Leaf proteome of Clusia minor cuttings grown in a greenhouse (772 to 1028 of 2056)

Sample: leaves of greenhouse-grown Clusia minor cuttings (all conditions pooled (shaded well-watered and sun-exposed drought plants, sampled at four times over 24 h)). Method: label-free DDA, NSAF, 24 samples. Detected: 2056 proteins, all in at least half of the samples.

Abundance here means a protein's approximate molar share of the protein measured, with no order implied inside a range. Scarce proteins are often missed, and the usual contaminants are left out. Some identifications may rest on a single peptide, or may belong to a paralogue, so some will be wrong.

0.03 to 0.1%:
* 2-alkenal reductase (NADP(+)-dependent) (Cmi0.g10335.t1)
* Eukaryotic translation initiation factor 3 subunit E (Cmi0.g10634.t1)
* Fumarylacetoacetase (Cmi0.g11471.t1)
* Ras-related protein RABE1c (Cmi0.g11959.t1)
* Hypersensitive-induced response protein 3 (Cmi0.g1270.t1)
* Pyruvate dehydrogenase E1 component subunit alpha, mitochondrial (Cmi0.g12957.t1)
* Plastid-lipid-associated protein, chloroplastic (Cmi0.g12977.t1)
* Thiosulfate/3-mercaptopyruvate sulfurtransferase 1, mitochondrial (Cmi0.g13054.t1)
* Thioredoxin M4, chloroplastic (Cmi0.g13424.t1)
* CDGSH iron-sulfur domain-containing protein NEET (Cmi0.g13779.t1)
* 40S ribosomal protein S20-1 (Cmi0.g13789.t1)
* hypothetical protein (Cmi0.g13906.t1)
* NADPH-dependent alkenal/one oxidoreductase, chloroplastic (Cmi0.g14471.t1)
* Ras-related protein RABA1f (Cmi0.g14593.t1)
* 40S ribosomal protein S8 (Cmi0.g14625.t1)
* Probable bifunctional methylthioribulose-1-phosphate dehydratase/enolase-phosphatase E1 (Cmi0.g14741.t1)
* Sucrose synthase 2 (Cmi0.g14759.t1)
* Fumarate hydratase 1, mitochondrial (Cmi0.g14766.t1)
* Germin-like protein subfamily 2 member 4 (Cmi0.g14837.t1)
* NADH dehydrogenase [ubiquinone] 1 alpha subcomplex subunit 9, mitochondrial (Cmi0.g15026.t1)
* 50S ribosomal protein L4, chloroplastic (Cmi0.g15247.t1)
* Glycine-rich RNA-binding protein 3, mitochondrial (Cmi0.g15506.t1)
* PGR5-like protein 1A, chloroplastic (Cmi0.g16573.t1)
* 40S ribosomal protein S15 (Cmi0.g16786.t1)
* NADP-dependent glyceraldehyde-3-phosphate dehydrogenase (Cmi0.g17253.t1)
* Mitochondrial carnitine/acylcarnitine carrier-like protein (Cmi0.g17541.t1)
* Ferritin-3, chloroplastic (Cmi0.g17979.t1)
* Dihydrolipoyllysine-residue acetyltransferase component 2 of pyruvate dehydrogenase complex, mitochondrial (Cmi0.g18358.t1)
* GTP-binding protein SAR1A (Cmi0.g18746.t1)
* Actin-depolymerizing factor 2 (Cmi0.g18888.t1)
* UDP-glycosyltransferase 74F2 (Cmi0.g19291.t1)
* Single-stranded DNA-binding protein WHY1, chloroplastic (Cmi0.g19349.t1)
* Cyclase-like protein 2 (Cmi0.g20095.t1)
* Dolichyl-diphosphooligosaccharide--protein glycosyltransferase 48 kDa subunit (Cmi0.g20183.t1)
* 5-methyltetrahydropteroyltriglutamate--homocysteine methyltransferase (Cmi0.g20271.t1)
* Calcium sensing receptor, chloroplastic (Cmi0.g20637.t1)
* Protein RETICULATA-RELATED 4, chloroplastic (Cmi0.g20774.t1)
* Abscisic acid receptor PYR1 (Cmi0.g21384.t1)
* Thaumatin-like protein (Cmi0.g21569.t1)
* Chaperone protein dnaJ A6, chloroplastic (Cmi0.g21929.t1)
* Probable beta-D-xylosidase 5 (Cmi0.g22230.t1)
* Bifunctional nitrilase/nitrile hydratase NIT4B (Cmi0.g22345.t1)
* Glucose-6-phosphate isomerase 1, chloroplastic (Cmi0.g22597.t1)
* Presequence protease 1, chloroplastic/mitochondrial (Cmi0.g2275.t1)
* T-complex protein 1 subunit beta (Cmi0.g22761.t1)
* hypothetical protein (Cmi0.g22839.t1)
* 30S ribosomal protein S11, chloroplastic (Cmi0.g23.t1)
* 40S ribosomal protein S16 (Cmi0.g2302.t1)
* Fructose-1,6-bisphosphatase, chloroplastic (Cmi0.g23603.t1)
* Cell division cycle protein 48 homolog (Cmi0.g25311.t1)
* Probable linoleate 9S-lipoxygenase 5 (Cmi0.g26846.t1)
* NADPH-dependent pterin aldehyde reductase (Cmi0.g28453.t1)
* CBBY-like protein (Cmi0.g28597.t1)
* Chlorophyll a-b binding protein 8, chloroplastic (Cmi0.g29375.t1)
* 60S ribosomal protein L35a-3 (Cmi0.g29548.t1)
* 60S ribosomal protein L30 (Cmi0.g29855.t1)
* Chaperone protein ClpB4, mitochondrial (Cmi0.g30092.t1)
* Pyruvate decarboxylase 1 (Cmi0.g30447.t1)
* Chaperone protein dnaJ A6, chloroplastic (Cmi0.g30587.t1)
* 23.6 kDa heat shock protein, mitochondrial (Cmi0.g32446.t1)
* 2-methyl-6-phytyl-1,4-hydroquinone methyltransferase, chloroplastic (Cmi0.g3354.t1)
* Rhodanese-like domain-containing protein 4, chloroplastic (Cmi0.g34118.t1)
* NADH-cytochrome b5 reductase-like protein (Cmi0.g34424.t1)
* 26S proteasome regulatory subunit 8 homolog A (Cmi0.g34443.t1)
* Fatty acid hydroperoxide lyase, chloroplastic (Cmi0.g34568.t1)
* Chlorophyll a-b binding protein 3, chloroplastic (Cmi0.g34645.t1)
* TPR repeat-containing thioredoxin TDX (Cmi0.g35078.t1)
* 26S proteasome non-ATPase regulatory subunit 7 homolog A (Cmi0.g35279.t1)
* Probable N-acetyl-gamma-glutamyl-phosphate reductase, chloroplastic (Cmi0.g36002.t1)
* Probable 26S proteasome non-ATPase regulatory subunit 3 (Cmi0.g36186.t1)
* Elongation factor 2 (Cmi0.g36604.t1)
* WPP domain-containing protein 2 (Cmi0.g36800.t1)
* DEAD-box ATP-dependent RNA helicase 56 (Cmi0.g38623.t1)
* Single-stranded DNA-binding protein WHY1, chloroplastic (Cmi0.g38664.t2)
* Pyruvate kinase 1, cytosolic (Cmi0.g39008.t1)
* Uncharacterized protein At2g34160 (Cmi0.g39227.t1)
* Ferritin-3, chloroplastic (Cmi0.g3923.t1)
* Glutathione reductase, chloroplastic (Cmi0.g39821.t1)
* Probable nucleoredoxin 1 (Cmi0.g41350.t1)
* Arginase 1, mitochondrial (Cmi0.g42440.t1)
* (+)-neomenthol dehydrogenase (Cmi0.g43234.t1)
* hypothetical protein (Cmi0.g43935.t1)
* 60S ribosomal protein L17-2 (Cmi0.g44605.t1)
* Cytochrome c oxidase subunit 5b-2, mitochondrial (Cmi0.g46095.t1)
* Phospholipase D alpha 1 (Cmi0.g46897.t1)
* Thylakoid lumenal 17.4 kDa protein, chloroplastic (Cmi0.g48327.t1)
* Soluble inorganic pyrophosphatase 6, chloroplastic (Cmi0.g49012.t1)
* Uncharacterized protein At5g48480 (Cmi0.g49095.t1)
* Cytochrome c oxidase subunit 6b-1 (Cmi0.g49549.t1)
* 14-3-3-like protein D (Cmi0.g50164.t1)
* Alpha-galactosidase 1 (Cmi0.g51304.t1)
* Isocitrate dehydrogenase (Cmi0.g52247.t1)
* 60S ribosomal protein L31 (Cmi0.g52455.t1)
* Reticulon-like protein B8 (Cmi0.g5312.t1)
* Omega-amidase, chloroplastic (Cmi0.g54534.t1)
* RNA-binding protein CP29B, chloroplastic (Cmi0.g55080.t1)
* Desiccation protectant protein Lea14 homolog (Cmi0.g56081.t1)
* Probable amidase At4g34880 (Cmi0.g58753.t1)
* Uncharacterized protein At2g34460, chloroplastic (Cmi0.g60107.t1)
* Probable voltage-gated potassium channel subunit beta (Cmi0.g60447.t1)
* Cell division cycle protein 48 homolog (Cmi0.g609.t1)
* Transcription factor Pur-alpha 1 (Cmi0.g61318.t1)
* 40S ribosomal protein S25 (Cmi0.g61888.t1)
* Probable ribose-5-phosphate isomerase 3, chloroplastic (Cmi0.g63129.t1)
* Hypersensitive-induced response protein-like protein 1 (Cmi0.g64195.t1)
* Sucrose synthase 2 (Cmi0.g642.t1)
* T-complex protein 1 subunit alpha (Cmi0.g64646.t1)
* 30S ribosomal protein S9, chloroplastic (Cmi0.g64767.t1)
* Fumarate hydratase 1, mitochondrial (Cmi0.g648.t1)
* Translation initiation factor IF3-2, chloroplastic (Cmi0.g65024.t1)
* Cell division protein FtsZ homolog 2-2, chloroplastic (Cmi0.g65089.t1)
* Selenium-binding protein 1 (Cmi0.g65305.t1)
* Proteasome subunit alpha type-1-B (Cmi0.g65728.t1)
* Hsp70-Hsp90 organizing protein 3 (Cmi0.g65944.t1)
* hypothetical protein (Cmi0.g66805.t1)
* Ferredoxin-dependent glutamate synthase 1, chloroplastic/mitochondrial (Cmi0.g66997.t1)
* Glucan endo-1,3-beta-glucosidase (Cmi0.g67661.t1)
* T-complex protein 1 subunit alpha (Cmi0.g6937.t1)
* Eukaryotic translation initiation factor 5A (Cmi0.g69703.t1)
* hypothetical protein (Cmi0.g71830.t1)
* Sucrose synthase 2 (Cmi0.g72106.t1)
* Peptidyl-prolyl cis-trans isomerase FKBP20-2, chloroplastic (Cmi0.g72252.t1)
* Actin-depolymerizing factor 2 (Cmi0.g72915.t1)
* Soluble inorganic pyrophosphatase 6, chloroplastic (Cmi0.g7343.t1)
* Carbonic anhydrase, chloroplastic (Cmi0.g73667.t1)
* NADH-cytochrome b5 reductase-like protein (Cmi0.g73871.t1)
* RNA-binding protein CP29B, chloroplastic (Cmi0.g73913.t1)
* Reticulon-like protein B8 (Cmi0.g74071.t1)
* RNA-binding protein CP29B, chloroplastic (Cmi0.g74466.t1)
* U2 small nuclear ribonucleoprotein A' (Cmi0.g74668.t1)
* Aspartate aminotransferase (Cmi0.g74837.t1)
* Mitochondrial dicarboxylate/tricarboxylate transporter DTC (Cmi0.g74971.t1)
* 60S ribosomal protein L18-2 (Cmi0.g76723.t1)
* Probable ribose-5-phosphate isomerase 3, chloroplastic (Cmi0.g76847.t1)
* hypothetical protein (Cmi0.g77271.t1)
* UDP-arabinopyranose mutase 3 (Cmi0.g78109.t1)
* 3-ketoacyl-CoA thiolase 2, peroxisomal (Cmi0.g78402.t1)
* Protein TOC75-3, chloroplastic (Cmi0.g78561.t1)
* PsbP domain-containing protein 3, chloroplastic (Cmi0.g79415.t1)
* Cysteine synthase (Cmi0.g81563.t1)
* Glutamine synthetase nodule isozyme (Cmi0.g82449.t1)
* Probable aquaporin PIP1-2 (Cmi0.g83667.t1)
* Ras-related protein RABA2a (Cmi0.g83791.t1)
* Fruit protein pKIWI502 (Cmi0.g83921.t1)
* V-type proton ATPase catalytic subunit A (Cmi0.g83996.t1)
* hypothetical protein (Cmi0.g8439.t1)
* Major allergen Mal d 1 (Cmi0.g84537.t1)
* Proline iminopeptidase (Cmi0.g84970.t1)
* Probable aldehyde dehydrogenase (Cmi0.g85341.t1)
* 50S ribosomal protein L1, chloroplastic (Cmi0.g85561.t1)
* 30S ribosomal protein 2, chloroplastic (Cmi0.g85624.t1)
* Thiosulfate/3-mercaptopyruvate sulfurtransferase 1, mitochondrial (Cmi0.g86155.t1)
* 26S proteasome non-ATPase regulatory subunit 12 homolog A (Cmi0.g86418.t1)
* T-complex protein 1 subunit beta (Cmi0.g87302.t1)
* Nitrogen regulatory protein P-II homolog (Cmi0.g88427.t1)
* 14-3-3-like protein D (Cmi0.g89486.t1)
* Isopentenyl-diphosphate Delta-isomerase I (Cmi0.g89797.t1)
* Calcium sensing receptor, chloroplastic (Cmi0.g91672.t1)
* Uric acid degradation bifunctional protein TTL (Cmi0.g92060.t1)
* Eugenol synthase 2 (Cmi0.g92176.t1)
* 5'-methylthioadenosine nucleosidase (Cmi0.g92235.t1)
* Ras-related protein RABA1b (Cmi0.g93421.t1)
* Omega-amidase, chloroplastic (Cmi0.g93532.t1)
* Zeaxanthin epoxidase, chloroplastic (Cmi0.g95210.t1)
* Probable UDP-arabinopyranose mutase 1 (Cmi0.g95319.t1)
* hypothetical protein (Cmi0.g9555.t1)
* V-type proton ATPase subunit C (Cmi0.g95684.t1)
* 50S ribosomal protein L29, chloroplastic (Cmi0.g95691.t1)
* L-ascorbate oxidase homolog (Cmi0.g9576.t1)
* Proteasome subunit alpha type-4 (Cmi0.g95793.t1)
* hypothetical protein (Cmi0.g95844.t1)
* Rhodanese-like domain-containing protein 4, chloroplastic (Cmi0.g98183.t1)
* Proteasome subunit beta type-5 (Cmi0.g98695.t1)

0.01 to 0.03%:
* L-ascorbate peroxidase 3 (Cmi0.g10861.t1)
* Ras-related protein RABA5d (Cmi0.g11580.t1)
* 60S ribosomal protein L34 (Cmi0.g12558.t1)
* 2,3-bisphosphoglycerate-independent phosphoglycerate mutase (Cmi0.g12600.t1)
* Cytochrome c oxidase subunit 5b-2, mitochondrial (Cmi0.g13184.t1)
* 50S ribosomal protein L24, chloroplastic (Cmi0.g15422.t1)
* Polyphenol oxidase, chloroplastic (Cmi0.g17356.t1)
* Probable amidase At4g34880 (Cmi0.g19046.t1)
* 50S ribosomal protein L1, chloroplastic (Cmi0.g20775.t1)
* Profilin-2 (Cmi0.g24760.t1)
* Succinate dehydrogenase [ubiquinone] flavoprotein subunit 1, mitochondrial (Cmi0.g24935.t1)
* T-complex protein 1 subunit theta (Cmi0.g25300.t1)
* 40S ribosomal protein S24-2 (Cmi0.g25441.t1)
* Uncharacterized protein OsI_027940 (Cmi0.g26669.t1)
* T-complex protein 1 subunit theta (Cmi0.g26878.t1)
* Nucleoside diphosphate kinase 2, chloroplastic (Cmi0.g27507.t1)
* Alcohol dehydrogenase 3 (Cmi0.g28265.t1)
* 60S ribosomal protein L35 (Cmi0.g29953.t1)
* Chaperone protein ClpB3, mitochondrial (Cmi0.g30091.t1)
* Rhodanese-like domain-containing protein 11, chloroplastic (Cmi0.g30757.t1)
* Rubisco accumulation factor 1.2, chloroplastic (Cmi0.g33639.t1)
* 26S proteasome non-ATPase regulatory subunit 11 homolog (Cmi0.g35000.t1)
* Kunitz trypsin inhibitor 5 (Cmi0.g36343.t1)
* DEAD-box ATP-dependent RNA helicase 56 (Cmi0.g38622.t1)
* NADH-cytochrome b5 reductase-like protein (Cmi0.g39223.t1)
* 60S ribosomal protein L13-2 (Cmi0.g40037.t1)
* Granule-bound starch synthase 1, chloroplastic/amyloplastic (Cmi0.g40793.t1)
* Adenylate kinase 4 (Cmi0.g40869.t1)
* Hypersensitive-induced response protein-like protein 2 (Cmi0.g41777.t1)
* 10 kDa chaperonin 1, chloroplastic (Cmi0.g42499.t1)
* 26S proteasome non-ATPase regulatory subunit 7 homolog A (Cmi0.g42962.t1)
* Acid phosphatase 1 (Cmi0.g44248.t1)
* hypothetical protein (Cmi0.g4454.t1)
* 50S ribosomal protein L10, chloroplastic (Cmi0.g45457.t1)
* Fructose-1,6-bisphosphatase, chloroplastic (Cmi0.g45798.t1)
* hypothetical protein (Cmi0.g46070.t1)
* Xylose isomerase (Cmi0.g46364.t1)
* Pectin acetylesterase 11 (Cmi0.g48627.t1)
* RGS1-HXK1-interacting protein 1 (Cmi0.g49420.t1)
* Phosphoglucomutase, chloroplastic (Cmi0.g50089.t1)
* 60S ribosomal protein L26-1 (Cmi0.g50688.t1)
* Isocitrate dehydrogenase (Cmi0.g52248.t1)
* Thioredoxin F2, chloroplastic (Cmi0.g52704.t1)
* Thylakoid lumenal 15 kDa protein 1, chloroplastic (Cmi0.g52832.t1)
* hypothetical protein (Cmi0.g54693.t1)
* ABC transporter I family member 6, chloroplastic (Cmi0.g5472.t1)
* Probable NADH dehydrogenase [ubiquinone] 1 alpha subcomplex subunit 5, mitochondrial (Cmi0.g557.t1)
* Basic transcription factor 3 (Cmi0.g56396.t1)
* 30S ribosomal protein S17, chloroplastic (Cmi0.g56920.t1)
* Photosystem I reaction center subunit VI, chloroplastic (Cmi0.g56921.t1)
* Peptide methionine sulfoxide reductase A4, chloroplastic (Cmi0.g57322.t1)
* 26.5 kDa heat shock protein, mitochondrial (Cmi0.g57453.t1)
* L-ascorbate oxidase homolog (Cmi0.g57909.t1)
* High mobility group B protein 2 (Cmi0.g57932.t1)
* Protein TIC 62, chloroplastic (Cmi0.g59195.t1)
* Pyridoxal 5'-phosphate synthase-like subunit PDX1.2 (Cmi0.g59747.t1)
* 60S ribosomal protein L23a (Cmi0.g60868.t1)
* Uncharacterized protein At4g06744 (Cmi0.g62198.t1)
* Peptidyl-prolyl cis-trans isomerase CYP19-4 (Cmi0.g63137.t1)
* hypothetical protein (Cmi0.g63542.t1)
* Ribulose-5-phosphate-3-epimerase, chloroplastic (Cmi0.g64844.t1)
* Cytochrome c oxidase subunit 5b-2, mitochondrial (Cmi0.g66856.t1)
* Photosynthetic NDH subunit of subcomplex B 2, chloroplastic (Cmi0.g68601.t1)
* D-glycerate 3-kinase, chloroplastic (Cmi0.g71352.t1)
* Fumarate hydratase 1, mitochondrial (Cmi0.g72114.t1)
* Glutathione S-transferase L3 (Cmi0.g72946.t1)
* Isocitrate dehydrogenase (Cmi0.g73917.t1)
* Zeaxanthin epoxidase, chloroplastic (Cmi0.g73980.t1)
* Peptidyl-prolyl cis-trans isomerase CYP20-3, chloroplastic (Cmi0.g76323.t1)
* NADH dehydrogenase [ubiquinone] iron-sulfur protein 7, mitochondrial (Cmi0.g77448.t1)
* 40S ribosomal protein S8 (Cmi0.g79477.t1)
* Cysteine-rich repeat secretory protein 55 (Cmi0.g79493.t1)
* Uncharacterized protein At1g32220, chloroplastic (Cmi0.g80117.t1)
* Abscisic stress-ripening protein 2 (Cmi0.g8460.t1)
* LL-diaminopimelate aminotransferase, chloroplastic (Cmi0.g84968.t1)
* T-complex protein 1 subunit zeta 2 (Cmi0.g87740.t1)
* ATP-citrate synthase beta chain protein 1 (Cmi0.g8836.t1)
* L-ascorbate peroxidase 3 (Cmi0.g92199.t1)
* hypothetical protein (Cmi0.g942.t1)
* DEAD-box ATP-dependent RNA helicase 56 (Cmi0.g9517.t1)
* Peptidyl-prolyl cis-trans isomerase CYP26-2, chloroplastic (Cmi0.g95281.t1)
* Organellar oligopeptidase A, chloroplastic/mitochondrial (Cmi0.g95385.t1)
* hypothetical protein (Cmi0.g97466.t1)
* Protoporphyrinogen oxidase, mitochondrial (Cmi0.g98344.t1)